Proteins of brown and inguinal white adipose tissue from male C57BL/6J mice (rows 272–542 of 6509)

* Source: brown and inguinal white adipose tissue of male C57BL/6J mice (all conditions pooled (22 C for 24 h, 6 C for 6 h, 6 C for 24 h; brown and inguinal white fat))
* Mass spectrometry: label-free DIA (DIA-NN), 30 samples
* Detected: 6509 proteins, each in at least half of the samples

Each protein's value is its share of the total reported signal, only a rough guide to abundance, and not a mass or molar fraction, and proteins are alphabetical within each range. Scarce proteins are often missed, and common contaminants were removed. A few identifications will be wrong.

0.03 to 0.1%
4931406C07Rik (RIKEN cDNA 4931406C07 gene) [A0A1L1SSF8]; Aacs (Acetoacetyl-CoA synthetase) [Q9D2R0]; Abcb10 (ATP-binding cassette sub-family B member 10, mitochondrial) [Q9JI39]; Abcb9 (ABC-type oligopeptide transporter ABCB9) [Q9JJ59]; Acacb (Acetyl-CoA carboxylase 2) [E9Q4Z2]; Acad10 (Acyl-CoA dehydrogenase family member 10) [Q8K370]; Acadsb (Short/branched chain specific acyl-CoA dehydrogenase, mitochondrial) [Q9DBL1]; Acat2 (Acetyl-CoA acetyltransferase, cytosolic) [Q8CAY6]; Aco1 (Cytoplasmic aconitate hydratase) [P28271]; Acot13 (Acyl-coenzyme A thioesterase 13) [Q9CQR4]; Acsf2 (Medium-chain acyl-CoA ligase ACSF2, mitochondrial) [Q8VCW8]; Actn4 (Alpha-actinin-4) [P57780]; Actr2 (Actin-related protein 2) [P61161]; Adh1 (Alcohol dehydrogenase 1) [P00329]; Adh5 (Alcohol dehydrogenase class-3) [P28474]; Agpat3 (1-acyl-sn-glycerol-3-phosphate acyltransferase gamma) [Q9D517]; Aifm1 (Apoptosis-inducing factor 1, mitochondrial) [Q9Z0X1]; Ak3 (GTP:AMP phosphotransferase AK3, mitochondrial) [Q9WTP7]; Akr1b1 (Aldo-keto reductase family 1 member B1) [P45376]; Aldh1l1 (Cytosolic 10-formyltetrahydrofolate dehydrogenase) [Q8R0Y6]; Aldh4a1 (Delta-1-pyrroline-5-carboxylate dehydrogenase, mitochondrial) [Q8CHT0]; Aldh9a1 (4-trimethylaminobutyraldehyde dehydrogenase) [Q9JLJ2]; Anxa3 (Annexin A3) [O35639]; Ap1b1 (AP-1 complex subunit beta-1) [O35643]; Apoo (MICOS complex subunit Mic26) [Q9DCZ4]; Aqp1 (Aquaporin-1) [Q02013]; Arf4 (ADP-ribosylation factor 4) [P61750]; Arhgdia (Rho GDP-dissociation inhibitor 1) [Q99PT1]; Arpc4 (Actin-related protein 2/3 complex subunit 4) [P59999]; Atp1a2 (Sodium/potassium-transporting ATPase subunit alpha-2) [Q6PIE5].
Atp5f1c (ATP synthase F(1) complex subunit gamma, mitochondrial) [Q91VR2]; Atp5f1d (ATP synthase F(1) complex subunit delta, mitochondrial) [Q9D3D9]; Atp5me (ATP synthase F(0) complex subunit e, mitochondrial) [Q06185]; Atp5mf (ATP synthase F(0) complex subunit f, mitochondrial) [P56135]; Atp5pb (ATP synthase peripheral stalk subunit b, mitochondrial) [Q9CQQ7]; Atp6v1h (V-type proton ATPase subunit H) [Q8BVE3]; Auh (Methylglutaconyl-CoA hydratase, mitochondrial) [Q9JLZ3]; B2m (Beta-2-microglobulin) [P01887]; Bcat2 (Branched-chain-amino-acid aminotransferase, mitochondrial) [O35855]; Bckdha (2-oxoisovalerate dehydrogenase subunit alpha, mitochondrial) [P50136]; Bphl (Serine hydrolase BPHL) [Q8R164]; Bsg (Basigin) [P18572]; C3 (Complement C3) [P01027]; Capns1 (Calpain small subunit 1) [O88456]; Carhsp1 (Calcium-regulated heat stable protein 1) [Q9CR86]; Cbr1 (Carbonyl reductase [NADPH] 1) [P48758]; Cbr4 (3-oxoacyl-[acyl-carrier-protein] reductase) [Q91VT4]; Cc2d1b (Coiled-coil and C2 domain-containing protein 1B) [Q8BRN9]; Ces1c (Carboxylesterase 1C) [P23953]; Chchd3 (MICOS complex subunit Mic19) [Q9CRB9]; Chdh (Choline dehydrogenase, mitochondrial) [Q8BJ64]; Cisd1 (CDGSH iron-sulfur domain-containing protein 1) [Q91WS0]; Cltc (Clathrin heavy chain 1) [Q68FD5]; Cnpy2 (Protein canopy homolog 2) [Q9QXT0]; Coasy (Bifunctional coenzyme A synthase) [Q9DBL7]; Col14a1 (Collagen alpha-1(XIV) chain) [Q80X19]; Col15a1 (Collagen alpha-1(XV) chain) [O35206]; Col4a2 (Collagen alpha-2(IV) chain) [P08122]; Col5a1 (Collagen alpha-1(V) chain) [O88207]; Coq8a (Atypical kinase COQ8A, mitochondrial) [Q60936].
Cox7a1 (Cytochrome c oxidase subunit 7A1, mitochondrial) [P56392]; Cyb5r3 (NADH-cytochrome b5 reductase 3) [Q9DCN2]; Cyp2e1 (Cytochrome P450 2E1) [Q05421]; Dbt (Lipoamide acyltransferase component of branched-chain alpha-keto acid dehydrogenase complex, mitochondrial) [P53395]; Dgat1 (Diacylglycerol O-acyltransferase 1) [Q9Z2A7]; Dhrs4 (Dehydrogenase/reductase SDR family member 4) [Q99LB2]; Dpysl2 (Dihydropyrimidinase-related protein 2) [O08553]; Echdc3 (Enoyl-CoA hydratase domain-containing protein 3, mitochondrial) [Q9D7J9]; Eef1b (Elongation factor 1-beta) [O70251]; Eef1d (Elongation factor 1-delta) [P57776]; Eef1g (Elongation factor 1-gamma) [Q9D8N0]; Eef2 (Elongation factor 2) [P58252]; Ehd1 (EH domain-containing protein 1) [Q9WVK4]; Eif5a (Eukaryotic translation initiation factor 5A-1) [P63242]; Esd (S-formylglutathione hydrolase) [Q9R0P3]; F13a1 (Coagulation factor XIII A chain) [Q8BH61]; Fah (Fumarylacetoacetase) [P35505]; Fbn1 (Fibrillin-1) [Q61554]; Fga (Fibrinogen alpha chain) [E9PV24]; Fgg (Fibrinogen gamma chain) [Q8VCM7]; Fkbp1a (Peptidyl-prolyl cis-trans isomerase FKBP1A) [P26883]; Fkbp2 (Peptidyl-prolyl cis-trans isomerase FKBP2) [P45878]; Fmo1 (Flavin-containing monooxygenase 1) [P50285]; G6pdx (Glucose-6-phosphate 1-dehydrogenase X) [Q00612]; Gal3st4 (Galactose-3-O-sulfotransferase 4) [E9Q7N6]; Ganab (Neutral alpha-glucosidase AB) [Q8BHN3]; Gc (Vitamin D-binding protein) [P21614]; Gdi2 (Rab GDP dissociation inhibitor beta) [Q61598]; Glrx3 (Glutaredoxin-3) [Q9CQM9]; Glud1 (Glutamate dehydrogenase 1, mitochondrial) [P26443].
Gnas (Guanine nucleotide-binding protein G(s) subunit alpha isoforms short) [P63094]; Gpx1 (Glutathione peroxidase 1) [P11352]; Gpx3 (Glutathione peroxidase 3) [P46412]; Grpel1 (GrpE protein homolog 1, mitochondrial) [Q99LP6]; Gsn (Gelsolin) [P13020]; Gsta4 (Glutathione S-transferase A4) [P24472]; Gsto1 (Glutathione S-transferase omega-1) [O09131]; Gstp1 (Glutathione S-transferase P 1) [P19157]; H1-5 (Histone H1.5) [P43276]; H2-D1 (H-2 class I histocompatibility antigen, D-B alpha chain) [P01899]; H2-K1 (H-2 class I histocompatibility antigen, K-B alpha chain) [P01901]; Hint2 (Adenosine 5'-monophosphoramidase HINT2) [Q9D0S9]; Hk2 (Hexokinase-2) [O08528]; Hnrnpa3 (Heterogeneous nuclear ribonucleoprotein A3) [Q8BG05]; Hnrnpd (Heterogeneous nuclear ribonucleoprotein D0) [Q60668]; Hnrnpk (Heterogeneous nuclear ribonucleoprotein K) [P61979]; Hnrnpu (Heterogeneous nuclear ribonucleoprotein U) [Q8VEK3]; Hp (Haptoglobin) [Q61646]; Hsd17b4 (Peroxisomal multifunctional enzyme type 2) [P51660]; Hsd17b8 ((3R)-3-hydroxyacyl-CoA dehydrogenase) [P50171]; Hsp90b1 (Endoplasmin) [P08113]; Hspb1 (Heat shock protein beta-1) [P14602]; Hspg2 (Basement membrane-specific heparan sulfate proteoglycan core protein) [Q05793]; Il6st (Interleukin-6 receptor subunit beta) [Q00560]; Immt (MICOS complex subunit Mic60) [Q8CAQ8]; Kng1 (Kininogen-1) [O08677]; Lamb1 (Laminin subunit beta-1) [P02469]; Lamc1 (Laminin subunit gamma-1) [P02468]; Letm1 (Mitochondrial proton/calcium exchanger protein) [Q9Z2I0]; Lmna (Prelamin-A/C) [P48678].
Lrpprc (Leucine-rich PPR motif-containing protein, mitochondrial) [Q6PB66]; Macrod1 (ADP-ribose glycohydrolase MACROD1) [Q922B1]; Maob (Amine oxidase [flavin-containing] B) [Q8BW75]; Mcam (Cell surface glycoprotein MUC18) [Q8R2Y2]; Mccc2 (Methylcrotonoyl-CoA carboxylase beta chain, mitochondrial) [Q3ULD5]; Mcpt4 (Mast cell protease 4) [P21812]; Mgll (Monoglyceride lipase) [O35678]; Mmut (Methylmalonyl-CoA mutase, mitochondrial) [P16332]; Msn (Moesin) [P26041]; Mtarc2 (Mitochondrial amidoxime reducing component 2) [Q922Q1]; Mtnd1 (NADH-ubiquinone oxidoreductase chain 1) [P03888]; Mtnd5 (NADH-ubiquinone oxidoreductase chain 5) [P03921]; Mup2 (Major urinary protein 2) [P11589]; Myh9 (Myosin-9) [Q8VDD5]; Myl9 (Myosin regulatory light polypeptide 9) [Q9CQ19]; Myo1c (Unconventional myosin-Ic) [Q9WTI7]; Nampt (Nicotinamide phosphoribosyltransferase) [Q99KQ4]; Ndufa10 (NADH dehydrogenase [ubiquinone] 1 alpha subcomplex subunit 10, mitochondrial) [Q99LC3]; Ndufa12 (NADH dehydrogenase [ubiquinone] 1 alpha subcomplex subunit 12) [Q7TMF3]; Ndufa2 (NADH dehydrogenase [ubiquinone] 1 alpha subcomplex subunit 2) [Q9CQ75]; Ndufa5 (NADH dehydrogenase [ubiquinone] 1 alpha subcomplex subunit 5) [Q9CPP6]; Ndufa7 (NADH dehydrogenase [ubiquinone] 1 alpha subcomplex subunit 7) [Q9Z1P6]; Ndufa9 (NADH dehydrogenase [ubiquinone] 1 alpha subcomplex subunit 9, mitochondrial) [Q9DC69]; Ndufb2 (NADH dehydrogenase [ubiquinone] 1 beta subcomplex subunit 2, mitochondrial) [Q9CPU2]; Ndufb8 (NADH dehydrogenase [ubiquinone] 1 beta subcomplex subunit 8, mitochondrial) [Q9D6J5]; Ndufb9 (NADH dehydrogenase [ubiquinone] 1 beta subcomplex subunit 9) [Q9CQJ8]; Ndufc2 (NADH dehydrogenase [ubiquinone] 1 subunit C2) [Q9CQ54]; Ndufs4 (NADH dehydrogenase [ubiquinone] iron-sulfur protein 4, mitochondrial) [Q9CXZ1]; Ndufs5 (NADH dehydrogenase [ubiquinone] iron-sulfur protein 5) [Q99LY9]; Ndufs6 (NADH dehydrogenase [ubiquinone] iron-sulfur protein 6, mitochondrial) [P52503].
Ndufs7 (NADH dehydrogenase [ubiquinone] iron-sulfur protein 7, mitochondrial) [Q9DC70]; Ndufs8 (NADH dehydrogenase [ubiquinone] iron-sulfur protein 8, mitochondrial) [Q8K3J1]; Ndufv2 (NADH dehydrogenase [ubiquinone] flavoprotein 2, mitochondrial) [Q9D6J6]; Nid1 (Nidogen-1) [P10493]; Nipsnap2 (Protein NipSnap homolog 2) [O55126]; P4hb (Protein disulfide-isomerase) [P09103]; Pabpc1 (Polyadenylate-binding protein 1) [P29341]; Park7 (Parkinson disease protein 7 homolog) [Q99LX0]; Pdhx (Pyruvate dehydrogenase protein X component, mitochondrial) [Q8BKZ9]; Pdia3 (Protein disulfide-isomerase A3) [P27773]; Pdia6 (Protein disulfide-isomerase A6) [Q922R8]; Pdk2 ([Pyruvate dehydrogenase (acetyl-transferring)] kinase isozyme 2, mitochondrial) [Q9JK42]; Pfkl (ATP-dependent 6-phosphofructokinase, liver type) [P12382]; Phospho1 (Phosphoethanolamine/phosphocholine phosphatase) [Q8R2H9]; Plg (Plasminogen) [P20918]; Plin4 (Perilipin-4) [O88492]; Pnp (Purine nucleoside phosphorylase) [P23492]; Pnpla2 (Patatin-like phospholipase domain-containing protein 2) [Q8BJ56]; Por (NADPH--cytochrome P450 reductase) [P37040]; Ppib (Peptidyl-prolyl cis-trans isomerase B) [P24369]; Ppp2r1a (Serine/threonine-protein phosphatase 2A 65 kDa regulatory subunit A alpha isoform) [Q76MZ3]; Ppp2r2a (Serine/threonine-protein phosphatase 2A 55 kDa regulatory subunit B alpha isoform) [Q6P1F6]; Ppp3ca (Protein phosphatase 3 catalytic subunit alpha) [P63328]; Prelp (Prolargin) [Q9JK53]; Prkaca (cAMP-dependent protein kinase catalytic subunit alpha) [P05132]; Prxl2a (Peroxiredoxin-like 2A) [Q9CYH2]; Psma7 (Proteasome subunit alpha type-7) [Q9Z2U0]; Psme1 (Proteasome activator complex subunit 1) [P97371]; Pygb (Glycogen phosphorylase, brain form) [Q8CI94]; Qdpr (Dihydropteridine reductase) [Q8BVI4].
Rab11b (Ras-related protein Rab-11B) [P46638]; Rab18 (Ras-related protein Rab-18) [P35293]; Rab7a (Ras-related protein Rab-7a) [P51150]; Rack1 (Small ribosomal subunit protein RACK1) [P68040]; Ran (GTP-binding nuclear protein Ran) [P62827]; Rhoa (Transforming protein RhoA) [Q9QUI0]; Rpl10a (Large ribosomal subunit protein uL1) [P53026]; Rpl11 (Large ribosomal subunit protein uL5) [Q9CXW4]; Rpl13 (Large ribosomal subunit protein eL13) [P47963]; Rpl13a (Large ribosomal subunit protein uL13) [P19253]; Rpl14 (Large ribosomal subunit protein eL14) [Q9CR57]; Rpl21 (Large ribosomal subunit protein eL21) [O09167]; Rpl26 (Large ribosomal subunit protein uL24) [P61255]; Rpl27 (Large ribosomal subunit protein eL27) [P61358]; Rpl27a (Large ribosomal subunit protein uL15) [P14115]; Rpl34 (Large ribosomal subunit protein eL34) [Q9D1R9]; Rpl4 (Large ribosomal subunit protein uL4) [Q9D8E6]; Rpl5 (Large ribosomal subunit protein uL18) [P47962]; Rpl7 (Large ribosomal subunit protein uL30) [P14148]; Rpl7a (Large ribosomal subunit protein eL8) [P12970]; Rplp0 (Large ribosomal subunit protein uL10) [P14869]; Rps11 (Small ribosomal subunit protein uS17) [P62281]; Rps12 (Small ribosomal subunit protein eS12) [P63323]; Rps13 (Small ribosomal subunit protein uS15) [P62301]; Rps15a (Small ribosomal subunit protein uS8) [P62245]; Rps16 (Small ribosomal subunit protein uS9) [P14131]; Rps18 (Small ribosomal subunit protein uS13) [P62270]; Rps2 (Small ribosomal subunit protein uS5) [P25444]; Rps27 (Small ribosomal subunit protein eS27) [Q6ZWU9]; Rps3a (Small ribosomal subunit protein eS1) [P97351].
Rps4x (Small ribosomal subunit protein eS4) [P62702]; Rps9 (Small ribosomal subunit protein uS4) [Q6ZWN5]; Rpsa (Small ribosomal subunit protein uS2) [P14206]; Rtn4 (Reticulon-4) [Q99P72]; S100a10 (Protein S100-A10) [P08207]; Samm50 (Sorting and assembly machinery component 50 homolog) [Q8BGH2]; Sar1b (Small COPII coat GTPase SAR1B) [Q9CQC9]; Sdhd (Succinate dehydrogenase [ubiquinone] cytochrome b small subunit, mitochondrial) [Q9CXV1]; Selenbp1 (Methanethiol oxidase) [P17563]; Sepsecs (O-phosphoseryl-tRNA(Sec) selenium transferase) [Q6P6M7]; Serpinc1 (Antithrombin-III) [P32261]; Serpinh1 (Serpin H1) [P19324]; Set (Protein SET) [Q9EQU5]; Slc25a10 (Mitochondrial dicarboxylate carrier) [Q9QZD8]; Slc25a11 (Mitochondrial 2-oxoglutarate/malate carrier protein) [Q9CR62]; Slc4a1 (Band 3 anion transport protein) [P04919]; Sncg (Gamma-synuclein) [Q9Z0F7]; Snd1 (Staphylococcal nuclease domain-containing protein 1) [Q78PY7]; Spr (Sepiapterin reductase) [Q64105]; Sptan1 (Spectrin alpha chain, non-erythrocytic 1) [P16546]; Sptbn1 (Spectrin beta chain, non-erythrocytic 1) [Q62261]; St13 (Hsc70-interacting protein) [Q99L47]; Suclg2 (Succinate--CoA ligase [GDP-forming] subunit beta, mitochondrial) [Q9Z2I8]; Tecr (Very-long-chain enoyl-CoA reductase) [Q9CY27]; Thrsp (Thyroid hormone-inducible hepatic protein) [Q62264]; Tmem205 (Transmembrane protein 205) [Q91XE8]; Tst (Thiosulfate sulfurtransferase) [P52196]; Tubb2a (Tubulin beta-2A chain) [Q7TMM9]; Tufm (Elongation factor Tu, mitochondrial) [Q8BFR5]; Uba1 (Ubiquitin-like modifier-activating enzyme 1) [Q02053].
Ube2v2 (Ubiquitin-conjugating enzyme E2 variant 2) [Q9D2M8]; Ugp2 (UTP--glucose-1-phosphate uridylyltransferase) [Q91ZJ5]; Uqcrb (Cytochrome b-c1 complex subunit 7) [Q9D855]; Vat1 (Synaptic vesicle membrane protein VAT-1 homolog) [Q62465]; Vcl (Vinculin) [Q64727]; Vdac3 (Non-selective voltage-gated ion channel VDAC3) [Q60931]; Wars1 (Tryptophan--tRNA ligase, cytoplasmic) [P32921]; Wdr1 (WD repeat-containing protein 1) [O88342]; Ywhaq (14-3-3 protein theta) [P68254].

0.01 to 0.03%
Apoa4 (Apolipoprotein A-IV) [P06728]; Blvrb (Flavin reductase (NADPH)) [Q923D2]; Cct4 (T-complex protein 1 subunit delta) [P80315]; Coq6 (Ubiquinone biosynthesis monooxygenase COQ6, mitochondrial) [Q8R1S0]; Coq9 (Ubiquinone biosynthesis protein COQ9, mitochondrial) [Q8K1Z0]; Ddost (Dolichyl-diphosphooligosaccharide--protein glycosyltransferase 48 kDa subunit) [O54734]; Fau (Ubiquitin-like FUBI-ribosomal protein eS30 fusion protein) [P62862]; Gpx4 (Phospholipid hydroperoxide glutathione peroxidase GPX4) [O70325]; Grhpr (Glyoxylate reductase/hydroxypyruvate reductase) [Q91Z53]; Lap3 (Cytosol aminopeptidase) [Q9CPY7]; Lman2 (Vesicular integral-membrane protein VIP36) [Q9DBH5]; Myh11 (Myosin-11) [O08638]; Naca (Nascent polypeptide-associated complex subunit alpha, muscle-specific form) [P70670]; Pgls (6-phosphogluconolactonase) [Q9CQ60]; Ppif (Peptidyl-prolyl cis-trans isomerase F, mitochondrial) [Q99KR7]; Rpl23 (Large ribosomal subunit protein uL14) [P62830].
Rpn1 (Dolichyl-diphosphooligosaccharide--protein glycosyltransferase subunit 1) [Q91YQ5]; Rps19 (Small ribosomal subunit protein eS19) [Q9CZX8]; Rps23 (Small ribosomal subunit protein uS12) [P62267]; Slc16a1 (Monocarboxylate transporter 1) [P53986]; Tmem43 (Transmembrane protein 43) [Q9DBS1]; Vps26a (Vacuolar protein sorting-associated protein 26A) [P40336].